== TSPYL5 – Testis-specific Y-encoded-like protein 5 in Homo sapiens ==

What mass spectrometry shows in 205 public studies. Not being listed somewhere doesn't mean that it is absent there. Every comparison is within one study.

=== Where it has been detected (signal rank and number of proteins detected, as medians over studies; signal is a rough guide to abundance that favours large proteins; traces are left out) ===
testis	rank 600 of 3900 (2 studies, 280 to 920)
mammary xenograft tumor (Homo sapiens with Mus musculus)	rank 930 of 8300 (1 study)
NBL-S cells	rank 660 of 3900 (1 study)
TT cells	rank 1000 of 8100 (1 study)
ERα-CALUX cells	rank 950 of 4700 (1 study)
H1688 cells	rank 740 of 2200 (1 study)
H1299 cells	rank 1500 of 7300 (3 studies, 1400 to 1800)
RH36 cells	rank 1200 of 4300 (1 study)
NCI-H838 cells	rank 1100 of 3100 (1 study)
NCI-H1568 cells	rank 1700 of 7200 (1 study)
U2OS cells	rank 1500 of 5200 (18 studies, middle half 1300 to 2400)
HSMM-C3 cells	rank 1400 of 4100 (1 study)
fibroblasts (Homo sapiens with Murine respirovirus)	rank 2000 of 7300 (1 study)
KURAMOCHI cells	rank 1700 of 5100 (1 study)
SH-SY5Y cells	rank 2100 of 7300 (14 studies, middle half 1900 to 3300)
RD cells	rank 2200 of 7700 (2 studies, 850 to 3500)
MCF-7 cells	rank 1900 of 5900 (17 studies, middle half 1600 to 2100)
SK-N-BE(2) cells	rank 2100 of 6600 (2 studies, 2000 to 2300)
HMy2.C1R cells	rank 2400 of 7700 (1 study)
A1847 cells	rank 1800 of 4400 (1 study)
SK-N-BE(2) cells (Homo sapiens with Human alphaherpesvirus 3)	rank 2100 of 5600 (1 study)
Ewing sarcoma cells	rank 2400 of 7300 (1 study)
TIG-3 cells	rank 2400 of 6700 (1 study)
Merkel cell carcinoma xenograft tumor (Homo sapiens with Mus musculus)	rank 3100 of 11000 (1 study)
BE(2)-C cells	rank 2200 of 5400 (2 studies, 2200 to 2300)
OVCAR-8 cells	rank 2000 of 4100 (2 studies, 1400 to 2600)
breast	rank 2400 of 5900 (1 study)
OVSAHO cells	rank 2200 of 5000 (1 study)
embryoid bodies	rank 3100 of 9500 (1 study)
SK-N-BE(2)-C cells	rank 2200 of 4700 (1 study)
HFFF2 cells	rank 2700 of 6700 (1 study)
MCF7 and T47D cells	rank 2800 of 7400 (1 study)
AMO-1 cells	rank 2100 of 3900 (2 studies, 1500 to 2700)
HFFF2 cells (Homo sapiens with Human betaherpesvirus 5)	rank 2800 of 6800 (1 study)
PC-3 cells	rank 2800 of 6400 (5 studies, 1200 to 4200)
THP-1 macrophages (Homo sapiens with Vaccinia virus)	rank 3000 of 7200 (1 study)
Jurkat cells	rank 2900 of 6500 (13 studies, middle half 2400 to 3200)
renal proximal tubular epithelial cells	rank 3100 of 7500 (1 study)
dermal fibroblasts	rank 2900 of 6400 (3 studies, 2700 to 3200)
BT-20 cells	rank 3300 of 8100 (1 study)
PEO1 cells	rank 2900 of 6300 (1 study)
renal proximal tubular epithelial cells (Homo sapiens with BK polyomavirus)	rank 3200 of 7500 (1 study)
MO3.13 cells	rank 2100 of 3100 (1 study)
COR-L24 cells	rank 3400 of 8500 (1 study)
HFFF-TERT fibroblasts (Homo sapiens with Human betaherpesvirus 5)	rank 3300 of 7800 (1 study)
fibroblasts	rank 3200 of 7500 (2 studies, 2100 to 4400)
H460 cells	rank 3000 of 6500 (1 study)
BT-549 cells	rank 3200 of 7000 (3 studies, 2400 to 4800)
SK-N-SH cells (Homo sapiens with Severe acute respiratory syndrome coronavirus 2)	rank 2600 of 4600 (1 study)
keratinocytes	rank 2300 of 3800 (1 study)
SK-N-SH cells	rank 2200 of 3300 (1 study)
SK-N-SH cells (Homo sapiens with West Nile virus)	rank 2200 of 3200 (1 study)
skin tumor	rank 3200 of 6500 (1 study)
Ewing sarcoma xenograft tumors (Homo sapiens with Mus musculus)	rank 3000 of 5600 (1 study)
aortic smooth muscle cells	rank 2900 of 5300 (1 study)
iPSC-derived midbrain progenitor cells	rank 3300 of 6700 (1 study)
urothelial cells (Homo sapiens with BK polyomavirus)	rank 3500 of 7500 (1 study)
ovarian tumor	rank 3600 of 8100 (2 studies, 2700 to 4600)
urothelial cells	rank 3500 of 7500 (1 study)
THP-1 macrophages	rank 3100 of 5500 (3 studies, 2900 to 3500)
MDA-MB-468 cells	rank 3400 of 6700 (3 studies, 2600 to 6400)
sperm	rank 2600 of 4000 (3 studies, 1600 to 5600)
Panc-1 cells	rank 3400 of 6600 (5 studies, 2400 to 3800)
kidney tubular epithelial cells	rank 4000 of 9200 (1 study)
articular chondrocytes	rank 3600 of 7200 (1 study)
breast tumor	rank 3500 of 6700 (1 study)
A549 cells	rank 3700 of 7400 (14 studies, middle half 3200 to 4100)
skin fibroblasts	rank 3800 of 7300 (2 studies, 3700 to 3800)
A549 cells (Homo sapiens with Simian adenovirus Y25 with Severe acute respiratory syndrome coronavirus 2)	rank 3500 of 6400 (1 study)
embryonic stem cells	rank 4200 of 8900 (1 study)
lung	rank 4400 of 9800 (2 studies, 3900 to 5000)
HFFF-TERT fibroblasts (Homo sapiens with human cytomegalovirus)	rank 3400 of 5800 (1 study)
CaOV3 cells	rank 3200 of 5000 (1 study)
Mast97 cells	rank 4300 of 8700 (1 study)
SaOS-2 cells	rank 3800 of 7000 (1 study)
low-grade serous ovarian carcinoma cell lines	rank 3500 of 5500 (1 study)
SK-MEL-2 cells	rank 4200 of 8000 (1 study)
pancreatic islets	rank 4000 of 6900 (1 study)
MAST109 cells	rank 4600 of 8700 (1 study)
induced pluripotent stem cells	rank 4400 of 7900 (6 studies, 3300 to 5500)
osteoblasts	rank 4200 of 7100 (1 study)
iPSC-derived neurons	rank 4400 of 8100 (3 studies, 4100 to 5300)
hESC-derived organoids	rank 4200 of 7200 (1 study)
luminal progenitor cells	rank 3800 of 5800 (1 study)
mesenchymal stem cells	rank 4300 of 7500 (1 study)
MDA-MB-231 cells	rank 4100 of 6600 (3 studies, 4000 to 5400)
PNT1A cells	rank 3600 of 5300 (1 study)
A549 cells (Homo sapiens with Influenza A virus)	rank 4600 of 8600 (3 studies, 2700 to 5000)
valve interstitial cells	rank 4500 of 7600 (1 study)
prostate cancer organoids	rank 4300 of 7100 (1 study)
tumor pericytes	rank 3800 of 5600 (1 study)
CD34+ hematopoietic stem/progenitor cells	rank 4300 of 7000 (1 study)
fibroblasts (Homo sapiens with human cytomegalovirus)	rank 4200 of 6600 (1 study)
kidney endothelial cells	rank 4900 of 8500 (1 study)
foreskin fibroblasts	rank 5100 of 9000 (1 study)
adrenal gland	rank 4300 of 6300 (1 study)
mobilized peripheral blood CD34+ cells	rank 5000 of 8300 (1 study)
KYSE-270 cells	rank 5000 of 8300 (1 study)
A549-ACE2 cells (Homo sapiens with Severe acute respiratory syndrome coronavirus 2)	rank 4400 of 6300 (1 study)
induced neurons	rank 5200 of 8700 (2 studies, 4600 to 5800)
osteosarcoma cells	rank 4700 of 7100 (1 study)
pancreatic neuroendocrine neoplasm	rank 4700 of 7000 (1 study)
OPM-2 cells	rank 5100 of 8100 (1 study)
HUVEC	rank 5400 of 8900 (2 studies, 4600 to 6200)
bone marrow mesenchymal stem cells	rank 4900 of 7100 (1 study)
melanoma	rank 5000 of 7300 (1 study)
lung endothelial cells	rank 5800 of 8500 (1 study)

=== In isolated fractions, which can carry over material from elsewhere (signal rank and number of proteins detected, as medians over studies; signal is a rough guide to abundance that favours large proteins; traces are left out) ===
neuroblastoma xenograft, plasma membrane	rank 1200 of 4400 (1 study)

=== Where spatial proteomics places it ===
nucleus	U2OS cells, NCI-H2009 cells, NCI-H727 cells, THP-1 cells

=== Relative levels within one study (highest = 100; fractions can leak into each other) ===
autonomic ganglia cancer cell lines 100, bone cancer cell lines 61, lung cancer cell lines 20, breast cancer cell lines 19, down to upper aerodigestive tract cancer cell lines 3
LCC2 cells 100, MCF7 cells 55, HCC1187 cells 35, BT-549 cells 30, down to SK-BR-3 cells 12
HCC38 cells 100, HCC1143 cells 56, MCF7 cells 54, SUM149PT cells 49, down to T47D cells 14
HCC1937 cells 100, SUM185PE cells 96, HCC1599 cells 92, HCC2157 cells 48, down to MDA-MB-453 cells 24
foreskin fibroblasts 100, embryonic stem cells 89, embryoid bodies 51
Jurkat cells 100, PF-382 cells 63, REH cells 57, A3 cells 50, down to ALL-PO cells 7
TT cells 100, COR-L24 cells 18, KYSE-270 cells 6
SK-N-AS cells 100, Jurkat cells 90, HEK293T cells 3
adipocytes 100
U2OS cells 100, RPE1 cells 7, HEK293T cells 2, HCT116 cells 1
SNU-182 cells 100, Hep3B cells 1, PLC/PRF/5 cells 1
Jurkat cells 100, MCF7 cells 91, SK-MEL-2 cells 29
NBL-S cells 100, SH-SY5Y cells 43
KURAMOCHI cells 100, OVSAHO cells 66, CaOV3 cells 33
K562 cells 100

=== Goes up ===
BT-549 triple-negative breast cancer cells vs non-tumorigenic MCF-10A cells, in human BT-549 breast cancer cells vs human MCF-10A breast epithelial cells: 7.4× (n=9)
DAP5 shRNA knockdown vs non-targeting shRNA, in human H9 embryonic stem cells grown on Matrigel after passage on mouse feeder fibroblasts: 4.7× (n=4)
invasive carcinoma vs FOXJ1-negative epithelium, in laser-microdissected epithelial cells from human fallopian tube lesions and high-grade serous carcinoma: 3× (n=6)
5 µM FRB44 vs untreated, in patient-derived GNS166 glioma stem cells cultured as adherent neural stem cell cultures: 2× (n=4)
5 µM FRB56 vs untreated, in patient-derived GNS166 glioma stem cells cultured as adherent neural stem cell cultures: 2.2× (n=4)
DMAG-17 (3 days) vs untreated, in proliferative early-passage human IMR90 lung fibroblasts: 1.7× (n=3)
day 7 of neuronal induction vs undifferentiated iPSCs, in human iPSC-derived cells carrying doxycycline-inducible NGN2, cultured feeder-free: 2.2× (n=3)
day 14 of neuronal induction vs undifferentiated iPSCs, in human iPSC-derived cells carrying doxycycline-inducible NGN2, cultured feeder-free: 2.5× (n=3)
day 4 of differentiation vs day 0 iPSCs, in human Ff-I01 iPSCs differentiated into hepatocyte-like cells in 2D culture: 2.1× (n=2)
large cell neuroendocrine carcinoma vs adenocarcinoma, in early-stage non-small cell lung cancer tumours: 1.7× (n=10)
MDA-MB-231 triple-negative breast cancer cells vs non-tumorigenic MCF-10A cells, in human MDA-MB-231 breast cancer cells vs human MCF-10A breast epithelial cells: 2.9× (n=9)
PC3 prostate cancer cells vs benign RWPE-1 cells, both in MEM, in human PC3 prostate cancer cells vs human RWPE-1 benign prostate epithelial cells: 1.6× (n=3)
STAU1 knockdown vs control, in human RD embryonal rhabdomyosarcoma cells: 1.9× (n=3)

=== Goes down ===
22Rv1 prostate cancer cells vs benign RWPE-1 cells, both in MEM, in human 22Rv1 prostate cancer cells vs human RWPE-1 benign prostate epithelial cells: quantified only in RWPE-1 MEM (n=3)
PR8 virus with NS1 F103/M106 infection vs mock, in human A549 cells: 1.8× (n=6)
embryoid body differentiation vs undifferentiated stem cells, in embryoid bodies differentiated from human HS980 embryonic stem cells vs human HS980 embryonic stem cells: 1.8× (n=3)
14 days on 2D polystyrene vs day 0, in CD34-positive hematopoietic stem cells from mobilized peripheral blood of healthy donors, expanded in vitro: 2× (n=4)
14 days on 3D PDMS scaffolds vs day 0, in CD34-positive hematopoietic stem cells from mobilized peripheral blood of healthy donors, expanded in vitro: 1.8× (n=4)
replicative senescent vs proliferative, in NP-40-insoluble fraction of human IMR90 lung fibroblasts: 2.4× (n=4)
replicative senescent vs proliferative, both ATP-supplemented, in NP-40-insoluble fraction of human IMR90 lung fibroblasts: 2.2× (n=4)
replicative senescent vs proliferative, in NP-40-soluble fraction of human IMR90 lung fibroblasts: 2× (n=4)
replicative senescent vs proliferative, both ATP-supplemented, in NP-40-soluble fraction of human IMR90 lung fibroblasts: 2.4× (n=4)
replicative senescent vs proliferative, in total lysate of human IMR90 lung fibroblasts: 2.1× (n=4)
replicative senescent vs proliferative cells, in human IMR90 lung fibroblasts: 1.9× (n=4)
replicative senescence vs proliferative cells, in human IMR90 lung fibroblasts: 2.1× (n=4)
replicative senescence vs proliferative, in human IMR90 lung fibroblasts: 1.9× (n=4)
replicative senescence vs proliferative, both treated with 8 uM Bortezomib for 4 h, in human IMR90 lung fibroblasts: 1.8× (n=4)
iPSC 201B7 vs parental dermal fibroblasts, in human induced pluripotent stem cells 201B7 vs human dermal fibroblasts HDF1388 in culture: 2.1× (n=3)
day 10 of neuronal differentiation vs undifferentiated iPSCs, in human KOLF2.1J iPSCs differentiated into neurons in culture: 1.6× (n=5)
day 14 of neuronal differentiation vs undifferentiated iPSCs, in human KOLF2.1J iPSCs differentiated into neurons in culture: 1.8× (n=5)
day 21 of neuronal differentiation vs undifferentiated iPSCs, in human KOLF2.1J iPSCs differentiated into neurons in culture: 1.8× (n=5)
day 21 of differentiation vs day 0 iPSCs, in human Ff-I01 iPSCs differentiated into hepatocyte-like cells in 2D culture: 1.5× (n=3)
LNCaP prostate cancer cells vs benign RWPE-1 cells, both in MEM, in human LNCaP prostate cancer cells vs human RWPE-1 benign prostate epithelial cells: quantified only in RWPE-1 MEM (n=3)
palbociclib (7 days) vs DMSO, in serum-containing medium, in human MDA-MB-231 breast cancer cells: 1.8× (n=2)
palbociclib (7 days) vs DMSO, serum-free medium for the last 24 h, in human MDA-MB-231 breast cancer cells: 1.6× (n=3)
actinomycin D (18 h) vs untreated, in human MDA-MB-231 breast cancer cells: 1.6× (n=5)
WEHI-092 (6 h) vs DMSO, in human MDA-MB-231 breast cancer cells: 1.7× (n=5)
day 10 vs day 1 of differentiation, with IGF1, in primary human myotubes differentiated in culture from skeletal muscle myoblasts in serum-free medium: 1.8× (n=4)
day 59 duct-like organoids vs day 13 pancreatic progenitors, in pancreatic cells differentiated in vitro from human embryonic stem cell line HUES8: 1.6× (n=3)
retinoic acid (7 days) vs vehicle, in human SH-SY5Y neuroblastoma cells: quantified only in vehicle 7 d (n=3)
retinoic acid then retinoic acid plus TPA in 10% FBS for 6 days vs undifferentiated, in human SH-SY5Y neuroblastoma cells: 1.7× (n=3)
retinoic acid then retinoic acid plus TPA in 3% FBS for 6 days vs undifferentiated, in human SH-SY5Y neuroblastoma cells: 1.5× (n=3)
aging vs control, in human WI-38 fibroblast cells: 4×

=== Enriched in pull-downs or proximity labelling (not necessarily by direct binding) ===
p62 pull-down vs IgG control, untreated cells, in anti-p62 immunoprecipitates from human A549 cells vs IgG control immunoprecipitates from human A549 cells: quantified only in p62 IP untreated (n=4)
AMANZI G RNA pull-down vs sense control RNA pull-down, in RNA pull-downs from nuclear extract of human cultured cells: 2× (n=3)

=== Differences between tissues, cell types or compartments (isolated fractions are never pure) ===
blood outgrowth endothelial cells vs umbilical vein endothelial cells, both untreated, in Homo sapiens: 3.3× lower (n=3)
HT-29 cells vs iPSCs, in Homo sapiens: 7× lower (n=3)
KURAMOCHI vs NIHOVCAR3 cells, in Homo sapiens: quantified only in KURAMOCHI (n=6)
KURAMOCHI vs CAOV3 cells, in Homo sapiens: 2.7× higher (n=6)
RKO cells vs iPSCs, in Homo sapiens: 9.9× lower (n=3)

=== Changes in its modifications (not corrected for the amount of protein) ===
S416 phosphorylation (Q86VY4): vvDD-IL2 vaccinia virus infection vs mock, in human PANC-1 pancreatic carcinoma cells: 2.3× higher (n=4)
T128 phosphorylation (Q86VY4): 10% serum (10 min) vs untreated, in human ML-1 cells: 11× lower (n=4)